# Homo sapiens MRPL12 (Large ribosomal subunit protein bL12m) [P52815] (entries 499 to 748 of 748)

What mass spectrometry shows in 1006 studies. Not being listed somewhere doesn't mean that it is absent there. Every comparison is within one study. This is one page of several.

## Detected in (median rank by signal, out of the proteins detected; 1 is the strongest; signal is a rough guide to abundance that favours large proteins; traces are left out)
  myocardium — rank 1700 of 2800 (1 study)
  fibroblasts (Homo sapiens with Human betaherpesvirus 5) — rank 2600 of 6900 (1 study)
  ARPE-19 cells — rank 2600 of 6600 (2 studies, 1300 to 4000)
  HaCaT cells (Homo sapiens with Human alphaherpesvirus 1) — rank 2400 of 5800 (1 study)
  UMRC-2 cells — rank 1600 of 2400 (1 study)
  Huh7 cells (Homo sapiens with MERS coronavirus) — rank 2700 of 6900 (1 study)
  thymus — rank 1800 of 3100 (1 study)
  bone marrow stromal stem cells — rank 2000 of 3700 (1 study)
  melanoma — rank 2800 of 7300 (3 studies, 1600 to 3300)
  differentiated neurons — rank 1800 of 3200 (1 study)
  pericytes (Homo sapiens with Severe acute respiratory syndrome coronavirus 2) — rank 2600 of 6500 (1 study)
  HFFF-TERT fibroblasts (Homo sapiens with Human betaherpesvirus 5) — rank 2700 of 7000 (2 studies, 2600 to 2800)
  pancreas — rank 2600 of 6300 (2 studies, 1600 to 3500)
  dorsolateral prefrontal cortex — rank 1700 of 2800 (1 study)
  retinal pigment epithelium — rank 2800 of 7100 (1 study)
  pelvis — rank 2400 of 5400 (1 study)
  cerebral cortex — rank 2300 of 4700 (2 studies, 1500 to 3000)
  MCF7 and T47D cells — rank 2800 of 7400 (1 study)
  RT-112 cells — rank 1700 of 2600 (2 studies, 1600 to 1700)
  fibroblasts (Homo sapiens with Murine respirovirus) — rank 2800 of 7300 (1 study)
  blood platelets — rank 1900 of 3200 (3 studies, 1200 to 2300)
  synovial membrane — rank 2800 of 7000 (1 study)
  ovarian clear cell carcinoma cells — rank 2600 of 6100 (1 study)
  renal proximal tubular epithelial cells (Homo sapiens with BK polyomavirus) — rank 2700 of 6400 (1 study)
  ovarian carcinoma — rank 2200 of 4400 (1 study)
  VM-Cub-1 cells — rank 1600 of 2400 (1 study)
  CHLA-266 cells — rank 1800 of 2700 (1 study)
  brain organoids (Homo sapiens with Oropouche virus) — rank 2400 of 5200 (1 study)
  pericytes — rank 2700 of 6500 (1 study)
  Patu-T cells — rank 1800 of 2800 (1 study)
  frontal cortex — rank 2100 of 3900 (4 studies, 1300 to 2900)
  bronchial epithelial cells (Homo sapiens with Severe acute respiratory syndrome coronavirus 2) — rank 2500 of 5400 (1 study)
  honeycomb cyst airway — rank 2100 of 3500 (1 study)
  SW1710 cells — rank 1700 of 2500 (1 study)
  peripheral blood mononuclear cells — rank 2600 of 5700 (2 studies, 1800 to 3400)
  A673 cells — rank 2700 of 5900 (2 studies, 1700 to 3700)
  intestinal organoid monolayers (Homo sapiens with microbial community) — rank 2800 of 6300 (1 study)
  fibroblastic foci — rank 1900 of 2700 (1 study)
  OECM-1 cells — rank 2900 of 6700 (1 study)
  bronchial epithelial cells (Homo sapiens with Severe acute respiratory syndrome-related coronavirus) — rank 2600 of 5400 (1 study)
  colon — rank 2400 of 4600 (4 studies, 850 to 4100)
  MDA-MB-231-LM2 cells — rank 2700 of 5600 (1 study)
  testis — rank 2700 of 5700 (1 study)
  iPSC-derived neural cells — rank 3300 of 8300 (1 study)
  pheochromocytoma cells — rank 2200 of 3600 (1 study)
  exocrine pancreas parenchyma — rank 2800 of 5900 (1 study)
  skin — rank 2600 of 5200 (3 studies, 1600 to 2800)
  placenta barrier model — rank 3100 of 7000 (1 study)
  craniopharyngioma — rank 2200 of 3600 (1 study)
  mesangial cells — rank 3100 of 6800 (1 study)
  hippocampus — rank 2400 of 4100 (1 study)
  AML blasts — rank 2900 of 5800 (2 studies, 1300 to 4500)
  primary hepatocytes — rank 2300 of 3800 (2 studies, 570 to 4100)
  macrophages — rank 2400 of 3900 (1 study)
  lung tumor — rank 2700 of 4700 (3 studies, 1200 to 2800)
  aortic valve — rank 2400 of 3800 (1 study)
  LM2 cells — rank 3400 of 7400 (1 study)
  oral squamous cell carcinoma — rank 2700 of 4600 (1 study)
  brain — rank 2700 of 4700 (3 studies, 2000 to 3000)
  medulloblastoma — rank 3500 of 7700 (2 studies, 2200 to 4800)
  metastatic pancreatic ductal adenocarcinoma tumor — rank 3500 of 7000 (1 study)
  meibomian gland carcinoma cells — rank 2600 of 3800 (1 study)
  bladder cancer cell lines — rank 3000 of 4900 (1 study)
  blood neutrophils — rank 2800 of 4000 (1 study)
  cervical squamous cell carcinoma cells — rank 3500 of 6300 (1 study)
  HEK293A cells — rank 3000 of 4400 (1 study)
  HCCLM3 cells — rank 3600 of 5800 (1 study)
  Ishikawa cells — rank 3900 of 6800 (1 study)
  articular chondrocytes — rank 4000 of 7200 (1 study)
  astrocytes (Homo sapiens with Human immunodeficiency virus 1 with Severe acute respiratory syndrome coronavirus 2) — rank 3600 of 5600 (1 study)
  astrocytes (Homo sapiens with Severe acute respiratory syndrome coronavirus 2) — rank 3600 of 5600 (1 study)
  dentate gyrus — rank 3400 of 4900 (1 study)
  iPSC-derived neurons — rank 4200 of 6900 (3 studies, 660 to 4800)
  trophectoderm-like cells — rank 4800 of 8600 (1 study)
  hippocampal graft (Homo sapiens with Mus musculus) — rank 4500 of 7600 (1 study)
  medulloblastoma tumor — rank 4900 of 8300 (1 study)
  urothelial cells — rank 5000 of 7500 (1 study)
  MD55A3 cells — rank 5100 of 7700 (1 study)
  renal proximal tubular epithelial cells — rank 5300 of 7500 (1 study)

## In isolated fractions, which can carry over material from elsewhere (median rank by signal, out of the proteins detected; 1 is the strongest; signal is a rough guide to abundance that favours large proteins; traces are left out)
  K562 cells, mitochondria soluble fraction — rank 53 of 2200 (1 study)
  HEK293T cells, mitochondria — rank 87 of 2700 (1 study)
  HD-MB03 cells, nucleus — rank 86 of 2200 (1 study)
  HEK293 cells, mitochondria — rank 120 of 3400 (5 studies, 19 to 330)
  HCT116 cells, mitochondria — rank 110 of 2700 (1 study)
  SH-SY5Y cells, mitochondria — rank 130 of 3000 (1 study)
  HEK293 cells, nucleoplasm — rank 190 of 4000 (1 study)
  mammary epithelial cells, ribosomes — rank 90 of 880 (1 study)
  SK-N-AS cells, plasma membrane — rank 220 of 4400 (1 study)
  K562 cells, mitochondria insoluble fraction — rank 190 of 2700 (1 study)
  BLaER1 cells, chromatin — rank 270 of 4800 (1 study)
  pancreatic cancer cell lines, nucleus — rank 260 of 2800 (1 study)
  Kelly cells, plasma membrane — rank 330 of 3400 (1 study)
  SK-N-BE(2)-C cells, plasma membrane — rank 410 of 4900 (1 study)
  DOK cells, migrasomes — rank 300 of 2300 (1 study)
  SH-SY5Y cells, plasma membrane — rank 430 of 4600 (1 study)
  glioblastoma cells, mitochondria-associated membranes — rank 560 of 7500 (1 study)
  K562 cells, mitochondria — rank 390 of 3100 (1 study)
  HEK293 cells, polysome fractions 9-10 — rank 380 of 2900 (1 study)
  neuroblastoma xenograft, plasma membrane — rank 470 of 4300 (1 study)
  U2OS cells, mitochondria — rank 340 of 2100 (1 study)
  HEK293 cells, soluble fraction — rank 490 of 4300 (1 study)
  HCT116 cells, membranes — rank 500 of 3800 (1 study)
  LAPC-4 cells, extracellular vesicles — rank 630 of 5600 (1 study)
  MCF7 cells, membrane and organelle fraction — rank 370 of 1800 (1 study)
  IMR-5 cells, plasma membrane — rank 590 of 4500 (1 study)
  HCT116 cells, nucleus — rank 530 of 3100 (2 studies, 510 to 560)
  HEK293 cells, polysome fractions 11-20 — rank 470 of 2300 (1 study)
  neuroblastoma tumoroids, culture medium — rank 360 of 1200 (1 study)
  BJ fibroblasts, protein aggregates — rank 420 of 1500 (1 study)
  HEK293 cells, chromatin — rank 730 of 4500 (1 study)
  A549 cells, nucleus — rank 430 of 1500 (1 study)
  fibroblasts, organelles — rank 910 of 6700 (1 study)
  brain microvascular endothelial cells, culture medium — rank 470 of 1700 (1 study)
  U2OS cells, nucleus — rank 460 of 1600 (1 study)
  NLF cells, plasma membrane — rank 780 of 4300 (1 study)
  engineered vascular tissue, soluble extract — rank 1100 of 8100 (1 study)
  HAP1 cells, nucleus — rank 600 of 2400 (1 study)
  iPSC-derived cardiac fibroblast matrix, decellularized extracellular matrix — rank 940 of 5700 (1 study)
  NCCIT cells, membranes — rank 730 of 3400 (1 study)
  fibroblasts, organelles (Homo sapiens with Murine respirovirus) — rank 1000 of 6700 (1 study)
  MOLM-13 cells, mitochondria — rank 610 of 2100 (1 study)
  NGP cells, plasma membrane — rank 1000 of 5500 (1 study)
  MIA PaCa-2 cells, membranes — rank 660 of 2300 (1 study)
  HCT116 cells, cytoplasm — rank 810 of 3200 (1 study)
  NB-EBC1 cells, plasma membrane — rank 1000 of 5000 (1 study)
  PC-3 cells, membranes — rank 990 of 4600 (1 study)
  fibroblasts, nucleus — rank 1300 of 6600 (1 study)
  fibroblasts, nucleus (Homo sapiens with Murine respirovirus) — rank 1400 of 6600 (1 study)
  lung cancer cell lines, culture medium — rank 1100 of 4100 (1 study)
  A549 cells, late endosomes (Homo sapiens with Influenza A virus) — rank 1700 of 7200 (1 study)
  A549 cells, early endosomes (Homo sapiens with Influenza A virus) — rank 2000 of 7400 (1 study)

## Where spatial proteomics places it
  mitochondrion — U2OS cells, MRC-5 cells, HFFF2 cells, fibroblasts, HEK293 cells, SGBS adipocytes, THP-1 cells, iPSC-CMs, CFBE41o- cells, A549 cells

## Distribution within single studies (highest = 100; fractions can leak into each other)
  autonomic ganglia cancer cell lines 100, prostate cancer cell lines 75, bone cancer cell lines 72, upper aerodigestive tract cancer cell lines 63, down to thyroid cancer cells 23
  SK-MEL-1 cells 100, SH-4 cells 70, SK-MEL-3 cells 59, G-361 cells 51, down to RPMI-7951 cells 48
  KYSE-270 cells 100, TT cells 87, SU.86.86 cells 83, COR-L24 cells 37
  SK-N-AS cells 100, HEK293T cells 98, CAL-33 cells 75, Jurkat cells 50
  HCT116 cells 100, HEK293T cells 78, U2OS cells 61, RPE1 cells 34
  K562 cells 100, MCF7 cells 95, A431 cells 81, SK-MEL-147 cells 73, down to Jurkat cells 37
  SW1990 cells 100, Panc 10.05 cells 34, MIA PaCa-2 cells 25, PANC-1 cells 19, down to AsPC-1 cells 8
  CaOV3 cells 100, OVSAHO cells 99, JHOC-5 cells 66, NIH:OVCAR-3 cells 66, down to KURAMOCHI cells 45
  MCF10A cells 100, MDA-MB-231 cells 37, BT-549 cells 29
  fractions of HEK293T cells: whole 100, REEP5-positive ER membrane vesicles 69, microsomes 42
  fractions of HEK293T cells: whole 100, microsomes 34, SEC61b-positive ER membrane vesicles 30
  fractions of MDA-MB-231 cells: motile vesicles 100, blebbisomes 66, large extracellular vesicles 24, small extracellular vesicles 1

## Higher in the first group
  3D culture vs 2D adherent culture, control shGFP cells [human A673 Ewing sarcoma cells]: 1.6× (n=3)
  SARS-CoV-2 infection vs mock [primary human brain astrocytes cultured from healthy cortical tissue]: 1.4× (n=3)
  HIV-1 and SARS-CoV-2 co-infection vs mock [primary human brain astrocytes cultured from healthy cortical tissue]: 1.3× (n=3)
  EBV infection (7 days) vs uninfected [primary B cells isolated from human peripheral blood and cultured]: 1.7× (n=3)
  48 h after BCR stimulation vs before stimulation [primary chronic lymphocytic leukemia B cells from peripheral blood of patients, cultured ex vivo]: 1.8× (n=6)
  96 h after BCR stimulation vs before stimulation [primary chronic lymphocytic leukemia B cells from peripheral blood of patients, cultured ex vivo]: 2.7× (n=6)
  rosiglitazone vs solvent control [adipocytes differentiated in culture from stromal vascular fraction cells of human subcutaneous adipose tissue]: 2× (n=7)
  HSV-1 RF (3 h) vs mock [cytoplasmic fraction of primary human foreskin fibroblasts]: 1.5× (n=3)
  AIFM1 knockout vs wild type [AIFM1 complex size-exclusion fractions (100-200 kDa) of lysates from human HEK293T cells]: quantified only in AIFM1 KO (n=4)
  narciclasine (24 h) vs DMSO [human HMC3 microglial cells]: 1.5× (n=3)
  MERS-CoV infection (24 h) vs mock [human Huh7 hepatoma cells]: 1.8× (n=3)
  SARS-CoV infection (24 h) vs mock [human Huh7 hepatoma cells]: 1.9× (n=3)
  imatinib-resistant ImR vs parental K562, both drug-free [human K562 chronic myeloid leukemia cells and their imatinib-resistant derivative ImR]: 2.4× (n=4)
  hepatocellular carcinoma tumor vs adjacent non-tumor tissue [liver tissue from patients with hepatocellular carcinoma]: 2.3× (n=124)
  hepatocellular carcinoma tumor vs matched adjacent non-tumor tissue [liver tissue of hepatocellular carcinoma patients]: 2.7× (n=8)
  LNCaP prostate cancer cells vs benign RWPE-1 cells, both in MEM [human LNCaP prostate cancer cells vs human RWPE-1 benign prostate epithelial cells]: 1.7× (n=3)
  lung adenocarcinoma vs matched adjacent normal lung [surgically resected lung tissue from lung adenocarcinoma patients]: 2.4× (n=22)
  palbociclib (7 days) vs DMSO [serum-free culture medium of human MDA-MB-231 breast cancer cells]: 1.4× (n=3)
  doxycycline-induced EWSR1-FLI1 knockdown vs untreated [human MHH-ES-1 Ewing sarcoma cells with doxycycline-inducible EWSR1-FLI1 shRNA]: 1.6× (n=3)
  E14 (1 µM, 18 h) vs DMSO [human MM.1S multiple myeloma cells]: 1.9× (n=4)
  day 59 duct-like organoids vs day 13 pancreatic progenitors [pancreatic cells differentiated in vitro from human embryonic stem cell line HUES8]: 1.5× (n=3)
  10 µM TBBPS vs DMSO (8 days) [in vitro differentiated human SGBS adipocytes]: 1.8× (n=4)
  differentiation for 10 days vs undifferentiated, wild type [human SH-SY5Y neuroblastoma cells]: 2.1× (n=3)
  8 weeks of endurance training (resting biopsy) vs baseline resting [vastus lateralis muscle biopsies of sedentary adults with overweight or obesity]: 1.6× (n=25)
  FB23-2 (8 µM, 24 h) vs DMSO [patient-derived SU-DIPGXIII diffuse midline glioma cells]: 2.4× (n=3)
  Semliki Forest virus infection vs mock [human THP-1 cells]: 2.5× (n=4)
  MVA infection (12 h) vs mock-infected (12 h) [PMA-differentiated human THP-1 macrophages]: 1.5× (n=2)
  MVA infection with cytosine arabinoside (12 h) vs mock-infected (12 h) [PMA-differentiated human THP-1 macrophages]: 1.5× (n=2)
  temozolomide for 21 days vs untreated [human U251 glioblastoma cells under continuous temozolomide treatment]: 1.7× (n=5)
  H2O2 (60 min) vs untreated [chromatin fraction of human U2OS cells]: 2.4× (n=4)
  TBXT-inhibiting DARPin D4 vs control DARPin E3_5, both with IGFBP3 knockout [human UM-Chor1 chordoma cells expressing Cas9]: 1.6× (n=3)
  RAD23B siRNA vs non-targeting control siRNA, in etoposide-induced senescent cells [human WI-38 fibroblasts made senescent by etoposide treatment]: 1.6× (n=4)

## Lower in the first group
  actinomycin D + nutlin-3a vs untreated [human A549 lung carcinoma cells (lysate)]: 3.2× (n=3)
  TGS1 knockdown vs control shRNA [human acute myeloid leukaemia cells]: 2× (n=3)
  prototypic OROV BeAn infection vs mock [brain organoids derived from human induced pluripotent stem cells]: 2.6× (n=3)
  BT-549 triple-negative breast cancer cells vs non-tumorigenic MCF-10A cells [human BT-549 breast cancer cells vs human MCF-10A breast epithelial cells]: 3.1× (n=9)
  30 µM cannabidiol for 24 h vs ethanol solvent control [cultured human granulosa cells from patients undergoing reproductive procedures]: 1.5× (n=5)
  COX6B1 knockout vs wild type [human HEK293 cells]: 1.6× (n=3)
  ATP5F1B knockout vs wild type [human HEK293 cells]: 1.6× (n=3)
  MG132 vs DMSO in complete medium [human HEK293T cells]: 1.6× (n=4)
  MG132 vs DMSO in cysteine-free medium [human HEK293T cells]: 1.9× (n=4)
  MLN4924 vs DMSO in cysteine-free medium [human HEK293T cells]: 1.6× (n=4)
  14 days on 2D polystyrene vs day 0 [CD34-positive hematopoietic stem cells from mobilized peripheral blood of healthy donors, expanded in vitro]: 1.7× (n=4)
  miR-940 overexpression vs control pre-miR transfection [human HT-1080 fibrosarcoma cells]: 1.8× (n=4)
  serum starvation (0.01% FBS, 1 day) vs complete medium [proliferative early-passage human IMR90 lung fibroblasts]: quantified only in untreated (n=3)
  Ngn2-induced neurons (18 days) vs hiPSCs [human hiPSC-derived Ngn2-induced neurons vs human hiPSCs]: 2× (n=2)
  day 1 vs day 0 of neuronal differentiation [H9 human embryonic stem cells differentiating into induced neurons by NGN2 induction]: 1.5× (n=2)
  day 2 vs day 0 of neuronal differentiation [H9 human embryonic stem cells differentiating into induced neurons by NGN2 induction]: 1.6× (n=2)
  day 4 vs day 0 of neuronal differentiation [H9 human embryonic stem cells differentiating into induced neurons by NGN2 induction]: 1.5× (n=2)
  day 6 vs day 0 of neuronal differentiation [H9 human embryonic stem cells differentiating into induced neurons by NGN2 induction]: 1.3× (n=2); this study has 3 more such comparisons
  day 21 of differentiation vs day 0 iPSCs [human Ff-I01 iPSCs differentiated into hepatocyte-like cells in 2D culture]: 1.9× (n=3)
  MYLIP knockdown vs non-targeting control [lysosomes isolated by Lyso-IP from human K562 CRISPRi cells (total lysosomal extract)]: 1.3× (n=3)
  ATP6V1E1 knockdown vs non-targeting control [lysosomes isolated by Lyso-IP from human K562 CRISPRi cells (total lysosomal extract)]: 1.4× (n=3)
  day 15 of differentiation vs day 0, wild type [human LUHMES cells differentiated towards neurons in culture]: 2× (n=3)
  TGF-β1 (10 days) vs untreated [human MCF10A cells]: 1.3× (n=2)
  long-term estrogen-deprived (LTED) cells in their own estrogen-free medium vs parental cells in normal medium [human MCF7 breast cancer cells]: 1.7× (n=3)
  palbociclib (7 days) vs DMSO, in serum-containing medium [human MDA-MB-231 breast cancer cells]: 1.4× (n=2)
  MDA-MB-231 triple-negative breast cancer cells vs non-tumorigenic MCF-10A cells [human MDA-MB-231 breast cancer cells vs human MCF-10A breast epithelial cells]: 2.5× (n=9)
  day 21 neural stem cells vs day 0 iPSCs [3D neural stem cell spheroids derived from human SBAD2 iPSCs by neural induction vs human SBAD2 induced pluripotent stem cells]: 1.6× (n=5)
  CREB knockdown vs control [human neuroblastoma cells]: 2.1× (n=3)
  500 nM brequinar (7 days) vs DMSO [human PaTu-8902 pancreatic cancer cells]: 1.5× (n=3)
  5 uM brequinar (7 days) vs DMSO [human PaTu-8902 pancreatic cancer cells]: 2.4× (n=3)
  day 8 vs day 0 of neuronal induction, 2D culture [human ReNcell neural stem cells differentiated into neurons]: 1.3× (n=2)
  day 8 vs day 0 of neuronal induction, 3D culture [human ReNcell neural stem cells differentiated into neurons]: 1.3× (n=2)
  day 18 vs day 0 of neuronal induction, 3D culture [human ReNcell neural stem cells differentiated into neurons]: 2× (n=2)
  differentiated vs undifferentiated, wild type [human SH-SY5Y neuroblastoma cells]: 1.8× (n=3)
  2% DMSO vs N2B27 medium without DMSO [human naive pluripotent stem cells differentiated in 2D culture toward trophectoderm]: 1.5×
  prostratin vs untreated [human U1 promonocytic cells latently infected with HIV-1]: 1.4× (n=3)
  temozolomide for 6 days vs untreated [human U251 glioblastoma cells under continuous temozolomide treatment]: 2.1× (n=5)

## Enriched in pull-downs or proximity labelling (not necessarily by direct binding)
  GST-Spike tail (1237-1273) pull-down vs GST alone [glutathione-Sepharose pull-downs from human 293T cell lysate]: quantified only in Full tail (n=3)
  calnexin-HA pull-down vs untagged-cell pull-down, mock-infected [anti-HA pull-downs of ER-enriched post-mitochondrial fractions from human A549 cells]: quantified only in CNX-HA mock (n=6)
  GFP-ELOF1 pull-down vs GFP alone, untreated [GFP pull-downs from chromatin-enriched fractions of human cells]: 2.6× (n=4)
  mutant GFP-ELOF1 pull-down vs GFP alone, untreated [GFP pull-downs from chromatin-enriched fractions of human cells]: 3.3× (n=4)
  Sid bait pull-down vs resin without bait, monensin-treated cells [Sid-bait resin pull-downs from human cultured cells]: 4.7× (n=3)
  ADAR1 p150 EAA mutant bait vs GFP control bait, no interferon [tagged-bait pull-downs from human Flp-In T-REx 293 cells]: 2× (n=3)
  hnRNP U immunoprecipitation vs control IgG [immunoprecipitates from cytoplasmic extracts of human HCT116 cells]: quantified only in hnRNP U IP (n=4)
  anti-p62 IP vs IgG IP, EGFP-overexpressing cells, DMSO [immunoprecipitates from human HCT116 colon carcinoma cells]: quantified only in EGFP DMSO p62 IP (n=4)
  anti-p62 IP vs IgG IP, p62-EGFP-overexpressing cells, DMSO [immunoprecipitates from human HCT116 colon carcinoma cells]: quantified only in p62 OE DMSO p62 IP (n=4)
  MTS-APEX2 labelling pull-down vs negative control [streptavidin pull-downs of biotin-labelled proteins from human HEK293 cells expressing mitochondrial matrix-targeted APEX2]: 28× (n=3)
  TOP3A-BirA*-HA BioID vs COX8 presequence-BirA*-HA BioID [streptavidin BioID pull-downs from mitochondria isolated from human Flp-In T-REx 293 cells expressing TOP3A-BirA*-HA vs streptavidin BioID pull-downs from mitochondria isolated from human Flp-In T-REx 293 cells expressing COX8 presequence-BirA*-HA]: 3× (n=3)
  eGFP-FAN1 pull-down vs parental cells without GFP-FAN1 [GFP-Trap pull-downs from nuclear-enriched extracts of human HEK293 Flp-In T-REx cells]: 9.1× (n=4)
  anti-SSBP1 antibody vs control IgG [antibody-guided proximity-labeling pull-downs from human HEK293T cells]: 6.5× (n=3)
  NDUFAB1-FLAG pull-down vs wild-type control pull-down [anti-FLAG pull-downs from human HEK293T cells]: 2.8× (n=3)
  H1.2 pull-down vs empty beads [Strep-Tactin pull-downs from human HEK293T cell lysate]: 24× (n=3)
  H1.2 pull-down vs beads only [Strep-tag pull-downs from human HEK293T cell lysate with recombinant H1.2 bait vs Strep-tag pull-downs from human HEK293T cell lysate with no bait protein]: 43× (n=3)
  MCP-VIRF2-ICP4-11-MLLx3 pull-down vs unfused MCP pull-down [anti-FLAG pull-downs from human HEK293T cells expressing dCas9 and a CXCR4-targeting gRNA]: 2.4× (n=4)
  Flag-YTHDC1 pull-down vs empty vector pull-down [anti-FLAG pull-downs from human HEK293T cells]: 6× (n=3)
  ER-tag anti-HA IP vs control-tag IP [human HEK293T cells expressing EMC3-mScarlet epitope-tag constructs]: quantified only in ER IP (n=3)
  CDK5RAP2 pull-down vs no-antibody control, both nocodazole-treated [centrosome-bait immunoprecipitates from iPSC-derived human neural stem cells (day 15)]: quantified only in CDK5RAP2 nocodazole (n=4)
  vA-202 lncRNA pull-down vs beads-only control [streptavidin bead pull-downs from human ovarian cancer epithelial cell lysate]: quantified only in vA-202 RNA (n=3)
  V5-CT45 pull-down vs V5 alone [anti-V5 pull-downs from human OVCAR5 ovarian cancer cells]: 3.1× (n=3)
  HA-NPHP4 S862N pull-down vs HA-GFP alone [anti-HA pull-downs from human SK-N-BE2 neuroblastoma cells expressing HA-tagged proteins]: quantified only in NPHP4 S862N (n=4)

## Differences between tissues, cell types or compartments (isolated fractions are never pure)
  nuclear vs cytoplasmic fraction, mock-infected [Homo sapiens foreskin fibroblasts]: 1.9× lower (n=3)
  HCT116 vs HCT15 cells, both with BSA vehicle [Homo sapiens]: 1.8× higher (n=6)
  microsomes vs cell lysate [human HEK293T cells expressing cleavable epitope-tagged REEP5]: 2.5× lower (n=3)
  microsomes vs cell lysate [human HEK293T cells expressing cleavable epitope-tagged SEC61b]: 3× lower (n=3)
  Huh-7 Lunet hepatoma cells vs HEK293 cells [Homo sapiens]: 1.8× lower (n=4)
  30,000 g pellet vs 10,000 g pellet [extracellular vesicles from conditioned medium of human Jurkat cells]: 2.9× lower (n=3)
  100,000 g pellet vs 10,000 g pellet [extracellular vesicles from conditioned medium of human Jurkat cells]: 10× lower (n=3)
  KURAMOCHI vs OVSAHO cells [Homo sapiens]: 2.2× lower (n=6)
  KURAMOCHI vs CAOV3 cells [Homo sapiens]: 2.2× lower (n=6)
  MoVes vs small EVs [extracellular vesicles from human MDA-MB-231 breast cancer cells]: 83× higher (n=3)
  ductal organoids vs exocrine tissue [Homo sapiens]: 4.1× higher (n=2)
  stroma vs tumor epithelium [Homo sapiens]: 2.6× lower (n=15)
  PC3 vs 22RV1 cells, both vehicle controls in full medium [Homo sapiens]: 2.2× lower (n=2)

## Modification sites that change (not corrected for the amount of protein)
  K162 acetylation (P52815): KANSL2 knockout vs wild type [human JJN3 multiple myeloma cells]: 2.1× lower (n=4)